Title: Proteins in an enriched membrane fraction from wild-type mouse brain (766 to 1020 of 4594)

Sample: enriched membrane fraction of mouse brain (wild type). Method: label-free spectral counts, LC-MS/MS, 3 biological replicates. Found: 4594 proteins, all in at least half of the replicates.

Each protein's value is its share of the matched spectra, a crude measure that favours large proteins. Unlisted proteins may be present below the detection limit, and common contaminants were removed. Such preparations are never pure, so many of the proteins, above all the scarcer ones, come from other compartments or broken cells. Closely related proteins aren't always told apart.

Aars1 [Q8BGQ7]: 0.03%, annotated in: cytoplasm and nucleus; Abca2 [P41234]: 0.03%, annotated in: endosome membrane and lysosome; Adcy2 [Q80TL1]: 0.03%, annotated in: membrane and cell membrane; Exoc6b [A6H5Z3]: 0.03%; Mtx2 [O88441]: 0.03%, annotated in: mitochondrion; Ndufs8 [Q8K3J1]: 0.03%, annotated in: mitochondrion; Cyb5r1 [Q9DB73]: 0.03%, annotated in: membrane; Atad3a [Q925I1]: 0.03%, annotated in: mitochondrion; Pitpnm2 [Q6ZPQ6]: 0.03%, annotated in: endomembrane system and cytoplasm; Apmap [Q9D7N9]: 0.03%, annotated in: membrane; Lgi3 [Q8K406]: 0.03%, annotated in: secreted and cytoplasmic vesicle; Dync1li1 [Q8R1Q8]: 0.03%, annotated in: cytoplasm and chromosome; Arhgap5 [P97393]: 0.03%, annotated in: cytoplasm and cell membrane; Rplp0 [P14869]: 0.03%, annotated in: nucleus and cytoplasm; Llgl1 [Q80Y17]: 0.03%, annotated in: early endosome membrane and Golgi; Grm7 [P35400]: 0.03%, annotated in: cell membrane.
Micu3 [Q9CTY5]: 0.03%, annotated in: mitochondrion; Efr3a [Q8BG67]: 0.03%, annotated in: cell membrane and cytoplasm; Dock10 [Q8BZN6]: 0.03%, annotated in: nucleus and cytoplasm; Exoc2 [Q9D4H1]: 0.03%, annotated in: midbody and midbody ring; TUBB4B [P68371]: 0.03%, annotated in: cytoplasm and cytoskeleton; ACTR1A [P61163]: 0.03%, annotated in: cytoplasm and cytoskeleton; Exoc5 [Q3TPX4]: 0.029%, annotated in: cytoplasm and midbody; Nherf1 [P70441]: 0.029%, annotated in: cytoplasm and apical cell membrane; Gpc1 [Q9QZF2]: 0.029%, annotated in: cell membrane and endosome; Ddb1 [Q3U1J4]: 0.029%, annotated in: cytoplasm and nucleus; Hibch [Q8QZS1]: 0.029%, annotated in: mitochondrion; Stoml2 [Q99JB2]: 0.029%, annotated in: cell membrane and mitochondrion; Csnk1g3 [Q62763]: 0.029%, annotated in: cytoplasm; Vars1 [Q9Z1Q9]: 0.029%; Adcy8 [P97490]: 0.029%, annotated in: cell membrane and basolateral cell membrane; Dock1 [Q8BUR4]: 0.029%, annotated in: cytoplasm and membrane.
Eef1g [Q9D8N0]: 0.029%; Dpysl4 [O35098]: 0.029%, annotated in: cytoplasm; Cep170 [Q6A065]: 0.029%, annotated in: cytoplasm and cytoskeleton; Dnajc11 [Q5U458]: 0.029%, annotated in: mitochondrion; Nipsnap2 [O55126]: 0.029%, annotated in: mitochondrion and cytoplasm; Scn1a [A2APX8]: 0.029%, annotated in: cell membrane; Pgap1 [Q3UUQ7]: 0.029%, annotated in: endoplasmic reticulum; Mtnd4 [P03911]: 0.029%, annotated in: mitochondrion; Brsk1 [Q5RJI5]: 0.029%, annotated in: cytoplasm and nucleus; Dgkb [Q6NS52]: 0.029%, annotated in: postsynaptic cell membrane and cell membrane; Cfl1 [P18760]: 0.029%, annotated in: nucleus and cytoplasm; Sel1l [Q9Z2G6]: 0.029%, annotated in: endoplasmic reticulum; Uchl1 [Q00981]: 0.029%, annotated in: cytoplasm and endoplasmic reticulum; Auh [Q9JLZ3]: 0.029%, annotated in: mitochondrion; Psd [Q5DTT2]: 0.029%, annotated in: cell membrane and cell projection; Tbc1d24 [Q3UUG6]: 0.029%, annotated in: cell membrane and cytoplasm.
Acadvl [P50544]: 0.029%, annotated in: mitochondrion; Cspg4 [Q8VHY0]: 0.029%, annotated in: cell membrane and apical cell membrane; Rps3 [P62908]: 0.029%, annotated in: cytoplasm and nucleus; Clcn6 [O35454]: 0.029%, annotated in: late endosome membrane; Bcs1l [Q9CZP5]: 0.029%, annotated in: mitochondrion; Slc7a8 [Q9QXW9]: 0.029%, annotated in: cell membrane and basolateral cell membrane; Cisd1 [Q91WS0]: 0.028%, annotated in: mitochondrion; Rufy3 [Q9D394]: 0.028%, annotated in: cytoplasm and endomembrane system; Folh1 [O35409]: 0.028%, annotated in: cell membrane; HRAS [P01112]: 0.028%, annotated in: cell membrane and Golgi; Ap1g1 [P22892]: 0.028%, annotated in: Golgi and cytoplasmic vesicle; Cdc42 [P60766]: 0.028%, annotated in: cell membrane and midbody; Atp2a3 [Q64518]: 0.028%, annotated in: endoplasmic reticulum and sarcoplasmic reticulum membrane; Rcn2 [Q8BP92]: 0.028%, annotated in: endoplasmic reticulum; Mdga2 [P60755]: 0.028%, annotated in: cell membrane; Stxbp3 [Q60770]: 0.028%, annotated in: cytoplasm and cytosol.
Bsg [P18572]: 0.028%, annotated in: cell membrane and photoreceptor inner segment; Tmem30a [Q8VEK0]: 0.028%, annotated in: membrane and cell membrane; Arfgef2 [A2A5R2]: 0.028%, annotated in: cytoplasm and membrane; Gnal [Q8CGK7]: 0.028%, annotated in: cell membrane; Mark1 [Q8VHJ5]: 0.028%, annotated in: cell membrane and cytoplasm; Vac14 [Q80WQ2]: 0.028%, annotated in: endosome membrane and microsome membrane; Fech [P22315]: 0.028%, annotated in: mitochondrion; Stt3b [Q3TDQ1]: 0.028%, annotated in: endoplasmic reticulum; Cpt1c [Q8BGD5]: 0.028%, annotated in: synapse and cell projection; Acaa2 [Q8BWT1]: 0.028%, annotated in: mitochondrion; Pccb [Q99MN9]: 0.028%, annotated in: mitochondrion; Cacnb4 [D4A055]: 0.028%; Phf24 [Q80TL4]: 0.028%; Tenm3 [Q9WTS6]: 0.028%, annotated in: cell membrane and cell projection; Slc6a5 [Q761V0]: 0.028%, annotated in: cell membrane; Hdlbp [Q8VDJ3]: 0.028%, annotated in: cytoplasm and nucleus.
Vwa8 [Q8CC88]: 0.028%, annotated in: mitochondrion; Arhgef33 [Q8BW86]: 0.028%; Hsd17b11 [Q9EQ06]: 0.028%, annotated in: endoplasmic reticulum and lipid droplet; Stt3a [P46978]: 0.028%, annotated in: endoplasmic reticulum; Abhd16a [Q9Z1Q2]: 0.027%, annotated in: membrane; Echs1 [Q8BH95]: 0.027%, annotated in: mitochondrion; Rtcb [Q6AYT3]: 0.027%, annotated in: nucleus and cytoplasm; ARF3 [P61204]: 0.027%, annotated in: Golgi and cytoplasm; Kcnc3 [Q63959]: 0.027%, annotated in: cell membrane and presynaptic cell membrane; Atp13a1 [Q9EPE9]: 0.027%, annotated in: endoplasmic reticulum; Dnaja1 [P63036]: 0.027%, annotated in: membrane and cytoplasm; Marcks [P26645]: 0.027%, annotated in: cell membrane and cytoplasm; Prodh [Q9WU79]: 0.027%, annotated in: mitochondrion; Ahcyl2 [Q68FL4]: 0.027%, annotated in: cytoplasm and microsome; Aldh7a1 [Q9DBF1]: 0.027%, annotated in: cytoplasm and cytosol; Slc16a1 [P53986]: 0.027%, annotated in: cell membrane and basolateral cell membrane.
RPS4X [P62701]: 0.027%, annotated in: cytoplasm and nucleus; Strn [O55106]: 0.027%, annotated in: cytoplasm and membrane; Abi1 [Q8CBW3]: 0.027%, annotated in: cytoplasm and nucleus; Gaa [P70699]: 0.027%, annotated in: lysosome; Fam171a2 [A2A699]: 0.027%, annotated in: membrane; Mccc2 [Q3ULD5]: 0.027%, annotated in: mitochondrion; Aifm3 [Q3TY86]: 0.027%, annotated in: mitochondrion; Eps15 [P42567]: 0.027%, annotated in: cytoplasm and cell membrane; Mpp3 [O88910]: 0.027%, annotated in: apical cell membrane and cell membrane; RAB10 [P61026]: 0.027%, annotated in: cytoplasmic vesicle membrane and Golgi; Ddx1 [Q91VR5]: 0.027%, annotated in: nucleus and cytoplasm; Sparcl1 [P70663]: 0.027%, annotated in: secreted and extracellular space; Arl8b [Q66HA6]: 0.027%, annotated in: late endosome membrane and lysosome; Trpv2 [Q9WTR1]: 0.027%, annotated in: cell membrane and cytoplasm; Atp2c1 [Q80XR2]: 0.027%, annotated in: Golgi; Ppp1r9b [Q6R891]: 0.027%, annotated in: cytoplasm and cytoskeleton.
Dclk2 [Q6PGN3]: 0.027%, annotated in: cytoplasm and cytoskeleton; Sv2c [Q69ZS6]: 0.027%, annotated in: cytoplasmic vesicle and secretory vesicle; Ndufb6 [Q3UIU2]: 0.027%, annotated in: mitochondrion; Ccdc177 [Q3UHB8]: 0.027%; Faf2 [Q3TDN2]: 0.027%, annotated in: cytoplasm and lipid droplet; Htt [P42859]: 0.027%, annotated in: cytoplasm and nucleus; Slc38a3 [Q9DCP2]: 0.027%, annotated in: cell membrane and basolateral cell membrane; Adam11 [Q9R1V4]: 0.027%, annotated in: presynaptic cell membrane and perikaryon; Lactb [Q9EP89]: 0.027%, annotated in: mitochondrion; Kcnd2 [Q9Z0V2]: 0.027%, annotated in: cell membrane and cell projection; Pgrmc1 [O55022]: 0.027%, annotated in: microsome membrane and endoplasmic reticulum; Clu [Q06890]: 0.027%, annotated in: secreted and nucleus; Nucb1 [Q02819]: 0.027%, annotated in: Golgi and cytoplasm; Cyrib [Q921M7]: 0.027%, annotated in: membrane and mitochondrion; Rab6a [P35279]: 0.027%, annotated in: Golgi and cytoplasmic vesicle; Dars1 [Q922B2]: 0.027%, annotated in: cytoplasm.
Prdx3 [P20108]: 0.027%, annotated in: mitochondrion and cytoplasm; Pakap [O54931]: 0.027%, annotated in: apical cell membrane; Dhrs1 [Q99L04]: 0.027%, annotated in: endoplasmic reticulum; Ndrg3 [Q9QYF9]: 0.027%; Gnai3 [Q9DC51]: 0.027%, annotated in: cytoplasm and cell membrane; Sema4a [Q62178]: 0.027%, annotated in: cell membrane; Prex2 [Q3LAC4]: 0.027%; Slc7a14 [Q8BXR1]: 0.027%, annotated in: lysosome; Ddost [O54734]: 0.027%, annotated in: endoplasmic reticulum; Nos1 [Q9Z0J4]: 0.027%, annotated in: cell membrane and sarcolemma; Jup [Q02257]: 0.027%, annotated in: cell junction and adherens junction; Trappc9 [Q3U0M1]: 0.027%, annotated in: Golgi and endoplasmic reticulum; Ugp2 [Q91ZJ5]: 0.026%, annotated in: cytoplasm; Ampd2 [Q9DBT5]: 0.026%; Idh1 [O88844]: 0.026%, annotated in: cytoplasm and cytosol; Cul3 [Q9JLV5]: 0.026%, annotated in: nucleus and Golgi.
Slc25a25 [A2ASZ8]: 0.026%, annotated in: mitochondrion; Lrpap1 [P55302]: 0.026%, annotated in: rough endoplasmic reticulum lumen and endoplasmic reticulum; Slc27a1 [Q60714]: 0.026%, annotated in: cell membrane and mitochondrion; Prdx6 [O08709]: 0.026%, annotated in: cytoplasm and lysosome; Agpat4 [Q8K4X7]: 0.026%, annotated in: endoplasmic reticulum; Pex5l [Q8C437]: 0.026%, annotated in: cytoplasm and membrane; Rala [P63321]: 0.026%, annotated in: cell membrane and cleavage furrow; Esyt2 [Q3TZZ7]: 0.026%, annotated in: cell membrane and endoplasmic reticulum; Ccdc47 [Q9D024]: 0.026%, annotated in: endoplasmic reticulum and rough endoplasmic reticulum membrane; Prkce [P16054]: 0.026%, annotated in: cytoplasm and cytoskeleton; BRINP1 [O60477]: 0.026%, annotated in: cytoplasm; Coro1a [O89053]: 0.026%, annotated in: cytoplasm and cytoskeleton; Syne1 [Q6ZWR6]: 0.026%, annotated in: nucleus and cytoplasm; Bcas1 [Q80YN3]: 0.026%, annotated in: cytoplasm; Klc1 [O88447]: 0.026%, annotated in: cell projection and growth cone; Acot9 [Q9R0X4]: 0.026%, annotated in: mitochondrion.
Dnaja2 [Q9QYJ0]: 0.026%, annotated in: membrane; Snph [Q80U23]: 0.026%, annotated in: membrane and synapse; Ndufa13 [Q9ERS2]: 0.026%, annotated in: mitochondrion and nucleus; Ube2o [Q6ZPJ3]: 0.026%, annotated in: cytoplasm and nucleus; Ppp2r5e [Q61151]: 0.026%, annotated in: cytoplasm; Gsk3b [P18266]: 0.026%, annotated in: cytoplasm and nucleus; Wasf1 [Q5BJU7]: 0.026%, annotated in: cytoplasm and cytoskeleton; Gprin3 [Q8BWS5]: 0.026%; Prkar2a [P12367]: 0.026%, annotated in: cytoplasm and cell membrane; Uqcrb [Q9D855]: 0.026%, annotated in: mitochondrion; Lrrc4b [P0C192]: 0.026%, annotated in: membrane and presynaptic cell membrane; Hip1r [Q9JKY5]: 0.026%, annotated in: cytoplasm and perinuclear region; Ermp1 [Q3UVK0]: 0.026%, annotated in: endoplasmic reticulum; Ndufb7 [Q9CR61]: 0.026%, annotated in: mitochondrion; Vapb [Q9QY76]: 0.026%, annotated in: endoplasmic reticulum; Bcr [Q6PAJ1]: 0.026%, annotated in: postsynaptic density and cell projection.
Rmdn3 [Q3UJU9]: 0.025%, annotated in: mitochondrion and cytoplasm; Ddah1 [Q9CWS0]: 0.025%; Pitrm1 [Q8K411]: 0.025%, annotated in: mitochondrion; Vps11 [Q91W86]: 0.025%, annotated in: late endosome membrane and lysosome; Cpne6 [Q9Z140]: 0.025%, annotated in: cytoplasm and cell membrane; RHOG [P84095]: 0.025%, annotated in: cell membrane; Atp6v1d [P57746]: 0.025%, annotated in: membrane and cytoplasmic vesicle; Etfa [Q99LC5]: 0.025%, annotated in: mitochondrion; Ncln [Q8VCM8]: 0.025%, annotated in: endoplasmic reticulum; Pdia6 [Q922R8]: 0.025%, annotated in: endoplasmic reticulum and cell membrane; Sort1 [Q6PHU5]: 0.025%, annotated in: Golgi and endosome membrane; Sars1 [P26638]: 0.025%, annotated in: cytoplasm and nucleus; Vps26b [Q8C0E2]: 0.025%, annotated in: cytoplasm and membrane; Pip4k2a [O70172]: 0.025%, annotated in: cell membrane and nucleus; Pigs [Q6PD26]: 0.025%, annotated in: endoplasmic reticulum; Slc6a9 [P28571]: 0.025%, annotated in: cell membrane.
Pck2 [Q8BH04]: 0.025%, annotated in: mitochondrion; Begain [Q68EF6]: 0.025%, annotated in: cytoplasm and membrane; Bpnt1 [Q9Z0S1]: 0.025%; Ddx6 [P54823]: 0.025%, annotated in: cytoplasm and p-body; Slc9a1 [Q61165]: 0.025%, annotated in: cell membrane and basolateral cell membrane; Crat [P47934]: 0.025%, annotated in: endoplasmic reticulum and peroxisome; Rps3a [P97351]: 0.025%, annotated in: cytoplasm and nucleus; Elfn2 [Q68FM6]: 0.025%, annotated in: membrane; Lpgat1 [Q91YX5]: 0.025%, annotated in: endoplasmic reticulum; Micu1 [Q8VCX5]: 0.025%, annotated in: mitochondrion; Stx7 [O70439]: 0.025%, annotated in: early endosome membrane; Serpinb1a [Q9D154]: 0.025%, annotated in: secreted and cytoplasm; Slmap [Q3URD3]: 0.025%, annotated in: cell membrane and sarcolemma; Mccc1 [Q99MR8]: 0.025%, annotated in: mitochondrion; Stim1 [P70302]: 0.025%, annotated in: cell membrane and endoplasmic reticulum; Sema7a [Q9QUR8]: 0.025%, annotated in: cell membrane.
Pls3 [Q99K51]: 0.025%, annotated in: cytoplasm; Shisa7 [Q8C3Q5]: 0.025%, annotated in: postsynaptic density membrane; Pgd [Q9DCD0]: 0.025%, annotated in: cytoplasm; Lin7a [Q8JZS0]: 0.025%, annotated in: cell membrane and basolateral cell membrane; Coro2b [Q8BH44]: 0.025%, annotated in: cytoplasm and cytoskeleton; Ptges2 [Q8BWM0]: 0.025%, annotated in: Golgi and nucleus; Plppr3 [Q7TPB0]: 0.025%, annotated in: membrane; Dnm2 [P39052]: 0.025%, annotated in: cytoplasm and cytoskeleton; Prdx5 [P99029]: 0.025%, annotated in: mitochondrion and cytoplasm; Smpd3 [Q9JJY3]: 0.025%, annotated in: Golgi and cell membrane; Agpat3 [Q9D517]: 0.025%, annotated in: endoplasmic reticulum and nucleus; Kpnb1 [P70168]: 0.024%, seen in 2 of 3, annotated in: cytoplasm and nucleus; Cox6b1 [P56391]: 0.024%, annotated in: mitochondrion; Plcl1 [Q3USB7]: 0.024%, annotated in: cytoplasm; Pa2g4 [P50580]: 0.024%, annotated in: cytoplasm and nucleus; Rdh14 [Q9ERI6]: 0.024%.
Tmx3 [Q8BXZ1]: 0.024%, annotated in: endoplasmic reticulum; Fam171b [Q14CH0]: 0.024%, annotated in: cytoplasmic granule and membrane; Esyt1 [Q3U7R1]: 0.024%, annotated in: endoplasmic reticulum and cell membrane; Hadh [Q61425]: 0.024%, annotated in: mitochondrion and nucleus; Tm9sf2 [P58021]: 0.024%, annotated in: endosome membrane and Golgi; Gpd1 [P13707]: 0.024%, annotated in: cytoplasm; IPO7 [O95373]: 0.024%, annotated in: cytoplasm and nucleus; Trim3 [Q9R1R2]: 0.024%, annotated in: cytoplasm and early endosome; Park7 [Q99LX0]: 0.024%, annotated in: cell membrane and cytoplasm; Cds2 [Q99L43]: 0.024%, annotated in: endoplasmic reticulum; PPP2CB [P62714]: 0.024%, annotated in: cytoplasm and nucleus; Camsap3 [Q80VC9]: 0.024%, annotated in: cytoplasm and cytoskeleton; Slc2a1 [P17809]: 0.024%, annotated in: cell membrane and photoreceptor inner segment; Slc39a12 [Q5FWH7]: 0.024%, annotated in: membrane; Prmt8 [Q6PAK3]: 0.024%, annotated in: cell membrane; Ndufa8 [Q9DCJ5]: 0.024%, annotated in: mitochondrion.
Ttyh1 [Q9D3A9]: 0.024%, annotated in: cell membrane; Vti1b [O88384]: 0.024%, annotated in: early endosome membrane and late endosome membrane; Ephx1 [Q9D379]: 0.024%, annotated in: microsome membrane and endoplasmic reticulum; Slc25a20 [Q9Z2Z6]: 0.024%, annotated in: mitochondrion; Mtx1 [P47802]: 0.024%, annotated in: mitochondrion; Igsf21 [M0RAS4]: 0.024%, annotated in: postsynaptic cell membrane; Adgrl2 [Q8JZZ7]: 0.024%, annotated in: postsynaptic cell membrane; Astn2 [Q80Z10]: 0.024%, annotated in: membrane and perikaryon; Stx6 [Q9JKK1]: 0.024%, annotated in: Golgi and recycling endosome membrane; Eif4g1 [Q6NZJ6]: 0.024%, annotated in: cytoplasm and nucleus; Hibadh [Q99L13]: 0.024%, annotated in: mitochondrion; Mark2 [Q05512]: 0.024%, annotated in: cell membrane and lateral cell membrane; Sod1 [P08228]: 0.023%, annotated in: cytoplasm and nucleus; Iars1 [Q8BU30]: 0.023%, annotated in: cytoplasm and cytosol; Specc1 [Q5SXY1]: 0.023%, annotated in: nucleus and membrane.